# Vitis vinifera VIT_01s0011g03410 Ubiquitin receptor RAD23 [D7T959]

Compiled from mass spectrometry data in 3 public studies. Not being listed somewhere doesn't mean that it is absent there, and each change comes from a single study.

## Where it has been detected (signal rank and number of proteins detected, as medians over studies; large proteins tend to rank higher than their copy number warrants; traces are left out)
• leaf petiole (Vitis vinifera with Grapevine red blotch virus)  no. 460 of 4000 (1 study)
• leaf petiole  no. 590 of 3900 (1 study)
• berry skin (Vitis vinifera with Vitis berlandieri with Vitis riparia)  no. 370 of 1000 (1 study)
• berry skin  no. 380 of 1000 (1 study)
• berry skin (Vitis vinifera with Vitis labrusca)  no. 500 of 820 (1 study)
• berry mesocarp  no. 720 of 1400 (1 study)
• leaf (Vitis vinifera with Grapevine red blotch virus)  no. 1200 of 3000 (1 study)
• young leaf  no. 1100 of 2400 (1 study)
• young leaf (Vitis vinifera with Grapevine red blotch virus)  no. 1200 of 2400 (1 study)
• leaf  no. 1400 of 2900 (1 study)

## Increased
• post-veraison vs pre-veraison — berry mesocarp of Niagara Rosada grapevine — 2.1-fold (n=3)
• post-veraison vs veraison — berry mesocarp of Niagara Rosada grapevine — 1.8-fold (n=3)